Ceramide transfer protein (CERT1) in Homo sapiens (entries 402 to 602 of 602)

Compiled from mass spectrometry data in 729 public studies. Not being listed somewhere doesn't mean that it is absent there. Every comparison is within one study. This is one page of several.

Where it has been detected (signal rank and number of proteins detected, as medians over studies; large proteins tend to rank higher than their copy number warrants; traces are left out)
AC16 cells	no. 3500 of 6500 (2 studies, 2600 to 4500)
jejunal mucosa	no. 3500 of 6400 (1 study)
Ramos cells	no. 3600 of 6700 (2 studies, 3500 to 3600)
lung microvascular endothelial cells	no. 3000 of 4600 (1 study)
LGG275 astrocytoma cells	no. 3200 of 5300 (1 study)
medulloblastoma tumor	no. 4000 of 8300 (1 study)
HCT116 cells	no. 3500 of 6300 (21 studies, middle half 2700 to 3800)
VL-17A cells	no. 3500 of 6100 (1 study)
liver metastasis	no. 3700 of 7000 (1 study)
DU145 cells	no. 3500 of 6200 (2 studies, 3200 to 3800)
SK-MEL-147 cells	no. 4000 of 8000 (1 study)
stem cell-derived islets	no. 3100 of 4700 (1 study)
HPNE cells	no. 3100 of 4900 (1 study)
143B cells	no. 3000 of 4500 (1 study)
iPSC-derived cortical neurons	no. 3000 of 4600 (1 study)
SK-MEL-2 cells	no. 3600 of 6600 (1 study)
iPSC-derived cardiomyocytes	no. 3600 of 6400 (4 studies, 1400 to 4100)
U2OS cells	no. 3900 of 7500 (8 studies, middle half 3300 to 4500)
A549 cells (Homo sapiens with Influenza B virus)	no. 3300 of 5300 (1 study)
brain microvascular endothelial cells	no. 3600 of 6500 (2 studies, 3300 to 4000)
HMC3 cells	no. 4000 of 8100 (2 studies, 2900 to 5200)
iPSC-derived macrophages	no. 3300 of 5300 (3 studies, 1200 to 4000)
293T cells	no. 3900 of 7600 (1 study)
293T cells (Homo sapiens with Severe acute respiratory syndrome coronavirus 2)	no. 3900 of 7600 (1 study)
CD4+CCR6+ T cells	no. 3200 of 5000 (1 study)
A549 cells (Homo sapiens with Human adenovirus C serotype 5)	no. 3400 of 5600 (1 study)
HBEC3-KT cells	no. 3100 of 4600 (1 study)
CD8+ CAR-T cells	no. 3600 of 6400 (1 study)
dermal microvascular endothelial cells	no. 3700 of 6700 (2 studies, 3100 to 4400)
HT-29 cells	no. 4400 of 9100 (3 studies, 2800 to 5200)
A431 cells	no. 4100 of 8000 (2 studies, 3700 to 4500)
OVCAR-3 cells	no. 4300 of 8700 (2 studies, 3700 to 4800)
1321N1 cells	no. 4800 of 11000 (1 study)
Mast97 cells	no. 4300 of 8700 (1 study)
urinary bladder	no. 3100 of 4600 (1 study)
HFFF-TERT fibroblasts (Homo sapiens with human cytomegalovirus)	no. 3500 of 5800 (1 study)
dental pulp stem cells	no. 3000 of 4400 (1 study)
SET-2 cells	no. 3600 of 5900 (1 study)
NB4 cells	no. 3600 of 6000 (1 study)
induced hepatocytes	no. 3500 of 5900 (1 study)
umbilical vein endothelial cells	no. 3600 of 5900 (3 studies, 3000 to 3800)
colon cancer cells	no. 3600 of 6100 (1 study)
right atrium	no. 3300 of 5200 (1 study)
SW480 cells	no. 4000 of 7400 (6 studies, 3100 to 5700)
MCF10A cells	no. 4000 of 7300 (4 studies, 2400 to 4800)
T-REx-293 cells	no. 4000 of 7100 (2 studies, 3200 to 4700)
NCI-H660 cells	no. 4600 of 9500 (1 study)
HEK293 Flp-In cells	no. 4300 of 8400 (1 study)
MAST109 cells	no. 4400 of 8700 (1 study)
iPSC-derived endothelial cells	no. 3900 of 6700 (1 study)
SK-N-BE(2) cells (Homo sapiens with Human alphaherpesvirus 3)	no. 3600 of 5600 (1 study)
skeletal muscle	no. 3300 of 4700 (3 studies, 1600 to 3500)
BLM cells	no. 4200 of 7700 (1 study)
skin	no. 3400 of 5000 (2 studies, 3300 to 3600)
naive T cells	no. 3500 of 5400 (1 study)
lung adenocarcinoma cells	no. 4100 of 7100 (2 studies, 3100 to 5200)
A2780 cells	no. 4300 of 7600 (2 studies, 3900 to 4600)
colon organoids	no. 3600 of 5400 (2 studies, 2200 to 5000)
Merkel cell carcinoma xenograft tumor (Homo sapiens with Mus musculus)	no. 5100 of 11000 (1 study)
choroid plexus organoids	no. 3900 of 6300 (1 study)
iPSC-derived midbrain dopaminergic neurons	no. 4100 of 6800 (2 studies, 3900 to 4200)
BJ-5ta cells	no. 4000 of 6400 (1 study)
PEO1 cells	no. 3900 of 6300 (1 study)
head and neck squamous cell carcinoma tumor	no. 4800 of 9200 (1 study)
A375R cells	no. 3700 of 5600 (1 study)
HEK293T cells (Homo sapiens with Severe acute respiratory syndrome coronavirus 2)	no. 3600 of 5200 (1 study)
tumor pericytes	no. 3700 of 5600 (1 study)
liver spheroids	no. 3900 of 5900 (1 study)
iPSC-derived midbrain progenitor cells	no. 4200 of 6700 (1 study)
jejunal enteroids	no. 4200 of 6700 (1 study)
exocrine pancreas parenchyma	no. 4100 of 5900 (1 study)
hepatic stellate cells	no. 4200 of 6400 (1 study)
RCC4 cells	no. 4300 of 6300 (1 study)
EA.hy926 cells	no. 4800 of 7900 (2 studies, 4500 to 5000)
thoracic aorta	no. 4400 of 6800 (1 study)
transplanted colon organoids	no. 4500 of 6700 (1 study)
N/TERT-1 keratinocytes	no. 4600 of 6900 (1 study)
cholangiocytes	no. 4800 of 7500 (1 study)
colon goblet cells	no. 4500 of 6800 (1 study)
hippocampal graft (Homo sapiens with Mus musculus)	no. 5000 of 7600 (1 study)
NCI-H2030 cells	no. 5100 of 7900 (1 study)
OV231 cells	no. 4900 of 7200 (1 study)
mammary xenograft tumor (Homo sapiens with Mus musculus)	no. 5300 of 8100 (1 study)
iPSC-derived dopaminergic neurons	no. 5800 of 8800 (1 study)

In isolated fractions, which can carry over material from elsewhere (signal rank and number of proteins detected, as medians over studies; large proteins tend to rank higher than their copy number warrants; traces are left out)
Huh7 cells, cytoplasm	no. 1200 of 5700 (1 study)
fibroblasts, cytosol (Homo sapiens with Murine respirovirus)	no. 1300 of 5900 (1 study)
fibroblasts, cytosol	no. 1300 of 6100 (1 study)
K562 cells, NP-40-soluble fraction	no. 1500 of 5400 (1 study)

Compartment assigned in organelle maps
cytosol	U2OS cells, Flp-In 293 cells, CFBE41o- cells, A549 cells

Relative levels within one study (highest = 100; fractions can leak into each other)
CAL-51 cells 100, HCC1419 cells 73, MCF7 cells 69, T47D cells 53, down to SUM149PT cells 37
MDA-MB-453 cells 100, SUM185PE cells 88, MDA-MB-231 cells 73, BT-549 cells 58, down to HCC2157 cells 42
RKO cells 100, induced pluripotent stem cells 49, HT-29 cells 24
KG-1 cells 100, Mono-Mac-6 cells 72, KG-1a cells 71, MM6 cells 60, down to HL-60 cells 10
SK-MEL-3 cells 100, SH-4 cells 49, G-361 cells 39, RPMI-7951 cells 37, down to SK-MEL-1 cells 31
TT cells 100, SU.86.86 cells 22, COR-L24 cells 5, KYSE-270 cells 3
Jurkat cells 100, CAL-33 cells 65, HEK293T cells 49, SK-N-AS cells 41
HLE cells 100, HuH-6 cells 62, HLF cells 57, SNU-387 cells 50, down to Hep3B cells 24
MCF7 cells 100, SK-MEL-2 cells 80, A431 cells 78, Jurkat cells 78, down to NCI-H2030 cells 33
MIA PaCa-2 cells 100, AsPC-1 cells 30, Panc 10.05 cells 27, HPAC cells 21, down to SW1990 cells 16
HLE cells 100, Huh-6 cells 62, HLF cells 57, SNU-387 cells 51, down to PH5CH-LTm cells 18
fractions of neural stem cells: cytosol 100, whole 86, nucleus 22
K562 cells 100, NOMO-1 cells 88, MOLM-16 cells 41
fractions of HEK293T cells: whole 100, microsomes 64, SEC61b-positive ER membrane vesicles 48

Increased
vemurafenib (24 h) vs untreated — human A375 melanoma cells — 1.5× (n=3)
5 µM cvxIAA (3 h) vs DMSO (3 h) — human A431 Sac1-degron cells — 2.8× (n=3)
adrenocortical tumour vs normal adrenal tissue — adrenal gland tissue from children — 1.8× (n=32)
BT-549 triple-negative breast cancer cells vs non-tumorigenic MCF-10A cells — human BT-549 breast cancer cells vs human MCF-10A breast epithelial cells — 2.2× (n=9)
hESC-macrophage engraftment vs no macrophages, day 3 — engineered cardiac microtissues from human embryonic stem cell-derived cardiomyocytes and fibroblasts — 2.7× (n=7)
covalent PIN1 inhibitor CL41 vs DMSO — cultured human cells — 1.3× (n=2)
rosiglitazone vs solvent control — adipocytes differentiated in culture from stromal vascular fraction cells of human subcutaneous adipose tissue — 1.7× (n=7)
YRDC knockdown vs control knockdown, both in high threonine medium — human GSC456 glioblastoma stem cells — 1.5× (n=4)
chloroquine vs untreated, both DDI2 knockout — human Hap1 cells — 1.4× (n=2)
COX6B1 knockout vs wild type — human HEK293 cells — 1.6× (n=3)
PSTK knockout vs wild type — human HT-1080 cells — 1.6× (n=5)
day 7 vs day 0 of differentiation — human imBMEP-A immortalized bone marrow erythroid progenitor cells — 2× (n=8)
day 1 vs day 0 of doxycycline-induced NGN3 differentiation — human NGN3-inducible iPSC-derived neurons (NGN3m line) differentiated in culture — 1.6× (n=3)
ATP6V1E1 knockdown vs non-targeting control — lysosomes isolated by Lyso-IP from human K562 CRISPRi cells (total lysosomal extract) — 1.4× (n=3)
differentiation day 4 (96 h) vs proliferating myoblasts (day -1) — immortalized human KM155C25 skeletal muscle satellite cells — 1.4× (n=3)
10 nM R1881 vs ethanol vehicle — human LNCaP cells grown in charcoal-stripped serum medium — 2.3× (n=3)
M1 macrophages vs monocytes — monocyte-derived myeloid cells from healthy human blood donors vs monocytes from healthy human blood donors — 2.3× (n=3)
M2 macrophages vs monocytes — monocyte-derived myeloid cells from healthy human blood donors vs monocytes from healthy human blood donors — 2.3× (n=3)
radioresistant vs parental (radiosensitive) — human MDA-MB-231 triple-negative breast cancer cells — 1.8× (n=3)
CAF-induced MDSC vs immature dendritic cells — monocyte-derived myeloid cells from healthy human blood donors — 2.4× (n=3)
IGF1 supplementation vs none, day 9 of differentiation — primary human myotubes differentiated in culture from skeletal muscle myoblasts in serum-free medium — 1.6× (n=4)
day 10 vs day 1 of differentiation, without IGF1 — primary human myotubes differentiated in culture from skeletal muscle myoblasts in serum-free medium — 1.8× (n=4)
day 10 vs day 1 of differentiation, with IGF1 — primary human myotubes differentiated in culture from skeletal muscle myoblasts in serum-free medium — 2.5× (n=4)
ONECUT2 induction with doxycycline vs uninduced — human NCI-H510 small cell lung cancer cells with doxycycline-inducible ONECUT2 — 2× (n=4)
day 3 vs day 0 of neuronal induction, 2D culture — human ReNcell neural stem cells differentiated into neurons — 1.3× (n=2)
palbociclib alone (enlarged) vs palbociclib plus Torin1 for 6 days — human RPE1 cells arrested in G1 with palbociclib — 1.3× (n=3)
FT671 vs DMSO, undifferentiated — human SH-SY5Y neuroblastoma cells — 2.2× (n=3)
retinoic acid then retinoic acid plus TPA in 10% FBS for 6 days vs undifferentiated — human SH-SY5Y neuroblastoma cells — 2.7× (n=3)
retinoic acid in 3% FBS for 6 days vs undifferentiated — human SH-SY5Y neuroblastoma cells — 2.2× (n=3)
retinoic acid then retinoic acid plus TPA in 3% FBS for 6 days vs undifferentiated — human SH-SY5Y neuroblastoma cells — 2.2× (n=3)
chronic vs acute stimulation at day 6 — in vitro stimulated primary human T cells — 1.8× (n=3)
1 nM R1881 for 28 h vs DMSO — human VCaP prostate cancer cells after 2 days in hormone-deprived medium — 1.5× (n=3)

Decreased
cortical organoids (IDMA medium) vs undifferentiated iPSCs — 10-week cortical organoids differentiated from human induced pluripotent stem cells vs human induced pluripotent stem cells (UCLiOO017-A-1 line) — 2.8× (n=3)
cortical organoids (BrainPhys medium) vs undifferentiated iPSCs — 10-week cortical organoids differentiated from human induced pluripotent stem cells vs human induced pluripotent stem cells (UCLiOO017-A-1 line) — 3.3× (n=3)
embryoid bodies vs iPSCs — embryoid bodies differentiated from human hi12 iPSCs vs human hi12 induced pluripotent stem cells — 1.5× (n=3)
DRESS vs healthy skin — pan-cytokeratin-positive keratinocytes laser-microdissected from FFPE skin biopsies of people — 1.8× (n=5)
doxycycline-induced EWSR1-FLI1 knockdown vs untreated — human EW-1 Ewing sarcoma cells with doxycycline-inducible EWSR1-FLI1 shRNA — 1.7× (n=3)
invasive carcinoma vs FOXJ1-negative epithelium — laser-microdissected epithelial cells from human fallopian tube lesions and high-grade serous carcinoma — 1.8× (n=6)
CD44 siRNA knockdown vs control — human Hs578T breast cancer cells — 1.5× (n=3)
Ngn2-induced neurons (18 days) vs hiPSCs — human hiPSC-derived Ngn2-induced neurons vs human hiPSCs — 3.3× (n=2)
day 4 vs day 0 of neuronal differentiation — H9 human embryonic stem cells differentiating into induced neurons by NGN2 induction — 1.6× (n=2)
day 6 vs day 0 of neuronal differentiation — H9 human embryonic stem cells differentiating into induced neurons by NGN2 induction — 1.9× (n=2)
day 8 vs day 0 of neuronal differentiation — H9 human embryonic stem cells differentiating into induced neurons by NGN2 induction — 1.7× (n=2)
day 10 vs day 0 of neuronal differentiation — H9 human embryonic stem cells differentiating into induced neurons by NGN2 induction — 1.9× (n=2)
day 12 vs day 0 of neuronal differentiation — H9 human embryonic stem cells differentiating into induced neurons by NGN2 induction — 2× (n=2)
9 days of differentiation vs undifferentiated iPSCs — human iPSC-derived NGN2-induced glial-free excitatory neurons (igNeurons) differentiated from iPSCs — 2.1× (n=3)
day 40 neurons vs undifferentiated iPSCs — human iPSC-derived NGN2-induced glial-free excitatory neurons (igNeurons) differentiated from iPSCs — 1.9× (n=3)
day 14 of neuronal induction vs undifferentiated iPSCs — human iPSC-derived cells carrying doxycycline-inducible NGN2, cultured feeder-free — 1.6× (n=3)
day 60 vs day 5 of maturation, wild type — human iPSC-derived cardiomyocytes — 2.3× (n=3)
day 60 vs day 5 of maturation, cTnC D65A mutant — human iPSC-derived cardiomyocytes — 1.8× (n=3)
iPSC-derived endothelial cells (day 21) vs undifferentiated iPSCs — human iPSC-derived endothelial cells vs human induced pluripotent stem cells — 1.9× (n=3)
day 7 of neuronal differentiation vs undifferentiated iPSCs — human KOLF2.1J iPSCs differentiated into neurons in culture — 2.3× (n=5)
day 10 of neuronal differentiation vs undifferentiated iPSCs — human KOLF2.1J iPSCs differentiated into neurons in culture — 2.2× (n=5)
day 14 of neuronal differentiation vs undifferentiated iPSCs — human KOLF2.1J iPSCs differentiated into neurons in culture — 2.9× (n=5)
day 21 of neuronal differentiation vs undifferentiated iPSCs — human KOLF2.1J iPSCs differentiated into neurons in culture — 3.1× (n=5)
day 28 of neuronal differentiation vs undifferentiated iPSCs — human KOLF2.1J iPSCs differentiated into neurons in culture — 4.1× (n=5)
day 5 vs day 3 of doxycycline-induced NGN3 differentiation — human NGN3-inducible iPSC-derived neurons (NGN3m line) differentiated in culture — 1.8× (n=3)
day 9 of differentiation vs day 0 iPSCs — human Ff-I01 iPSCs differentiated into hepatocyte-like cells in 2D culture — 1.6× (n=3)
day 11 of differentiation vs day 0 iPSCs — human Ff-I01 iPSCs differentiated into hepatocyte-like cells in 2D culture — 1.5× (n=3)
day 13 of differentiation vs day 0 iPSCs — human Ff-I01 iPSCs differentiated into hepatocyte-like cells in 2D culture — 1.5× (n=3)
day 17 of differentiation vs day 0 iPSCs — human Ff-I01 iPSCs differentiated into hepatocyte-like cells in 2D culture — 2.3× (n=2)
day 21 of differentiation vs day 0 iPSCs — human Ff-I01 iPSCs differentiated into hepatocyte-like cells in 2D culture — 1.6× (n=3)
chronic BRAF-inhibitor resistant vs parental, both DMSO-treated — human K029A melanoma cells — 1.8× (n=3)
day 21 neural stem cells vs day 0 iPSCs — 3D neural stem cell spheroids derived from human SBAD2 iPSCs by neural induction vs human SBAD2 induced pluripotent stem cells — quantified only in hiPSC D0 (n=5)
500 nM brequinar (7 days) vs DMSO — human PaTu-8902 pancreatic cancer cells — 1.7× (n=3)
5 uM brequinar (7 days) vs DMSO — human PaTu-8902 pancreatic cancer cells — 1.5× (n=3)
PC3 prostate cancer cells vs benign RWPE-1 cells, both in MEM — human PC3 prostate cancer cells vs human RWPE-1 benign prostate epithelial cells — 1.5× (n=3)
10 µM TBBPS vs DMSO (8 days) — in vitro differentiated human SGBS adipocytes — 1.7× (n=4)
differentiated vs undifferentiated, wild type — human SH-SY5Y neuroblastoma cells — 1.6× (n=3)

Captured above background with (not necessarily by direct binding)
anti-Protrudin immunoprecipitation vs no-antibody control — immunoprecipitates from DSP-crosslinked human HCT116 cells — quantified only in Protrudin IP (n=3)
APEX2-ULK1 vs APEX2 alone, both with FIP200 siRNA — APEX2 proximity-labelling streptavidin pull-downs from human HEK293 Flp-In T-REx cells — 2.4× (n=3)
pUL21-GFP pull-down vs GFP alone — anti-GFP pull-downs from SILAC-labelled human HEK293T cells transfected with GFP constructs — 28× (n=3)
EV RNA-tagged pull-down vs control, 5 h co-incubation — RNA-binding protein pull-downs from human Jurkat T cells co-incubated with EVs from RBE cells — quantified only in EV RNA 5 h (n=3)

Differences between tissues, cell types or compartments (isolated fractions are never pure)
nucleus vs cytosol, resting cells — Homo sapiens CD4+ T cells — 4.1× lower (n=3)
membrane/organelle fraction vs cytosol, resting cells — Homo sapiens CD4+ T cells — 2.4× lower (n=3)
FOXJ1-positive vs FOXJ1-negative epithelium — laser-microdissected epithelial cells from human fallopian tube lesions and high-grade serous carcinoma — 1.6× lower (n=25)
foreskin fibroblasts vs H9 embryonic stem cells — Homo sapiens — 1.4× lower (n=3)
nuclear fraction vs cytoplasmic fraction — Homo sapiens HEK293F cells — quantified only in cytoplasm input (n=4)
microsomes vs cell lysate — human HEK293T cells expressing cleavable epitope-tagged REEP5 — 1.5× lower (n=3)
microsomes vs cell lysate — human HEK293T cells expressing cleavable epitope-tagged SEC61b — 1.6× lower (n=3)
HT-29 cells vs iPSCs — Homo sapiens — 2× lower (n=3)
HUVECs vs iPSCs — Homo sapiens — 3× lower (n=3)
liver sinusoidal endothelial cells vs hepatocytes — Homo sapiens — 5.5× higher (n=3)
nucleus vs whole cell input — human neural stem cells — 3.4× lower (n=4)
nucleus vs cytosol — human neural stem cells — 4.3× lower (n=4)
RKO cells vs iPSCs — Homo sapiens — 2× higher (n=3)

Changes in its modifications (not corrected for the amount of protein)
S125 phosphorylation (Q9Y5P4): SCF (30 min) vs untreated — human skin-derived mast cells cultured from skin — 2.2× lower (n=3)
S125 phosphorylation (Q9Y5P4): SCF (30 min) vs untreated — human skin-derived mast cells cultured from foreskin tissue — 2.2× lower (n=3)
S126 phosphorylation (Q9Y5P4): copanlisib plus subasumstat (24 h) vs vehicle control (24 h) — human pancreatic ductal adenocarcinoma cells — 1.7× higher (n=3)
S126 phosphorylation (Q9Y5P4): MRTX1257 (24 h) vs DMSO — human SW837 colorectal cancer cells — 1.5× higher (n=4)
S126 phosphorylation (Q9Y5P4): MRTX1257 (72 h) vs DMSO — human SW837 colorectal cancer cells — 1.4× higher (n=4)
S135 phosphorylation (Q9Y5P4): 10% serum (10 min) vs untreated — human DLD-1 cells — 1.6× lower (n=4)
S135 phosphorylation (Q9Y5P4): 10% serum (10 min) vs untreated — human ML-1 cells — 2.1× lower (n=4)
S141 phosphorylation (Q9Y5P4): 10% serum (10 min) vs untreated — human HepG2 cells — 3.3× lower (n=4)
S150 phosphorylation (Q9Y5P4): 10% serum (10 min) vs untreated — human cardiac myocytes (HCM) in culture — 29× higher (n=4)
S377 phosphorylation (Q9Y5P4): HBSS starvation (1 h) vs fed DMEM — human A549 cells — 1.9× higher (n=6)
S377 phosphorylation (Q9Y5P4): 10% serum (10 min) vs untreated — human ML-1 cells — 1.5× higher (n=4)
S377 phosphorylation (Q9Y5P4): 2 µM rosiglitazone vs solvent control — differentiated human SGBS adipocytes at day 12 — 6.4× higher (n=4)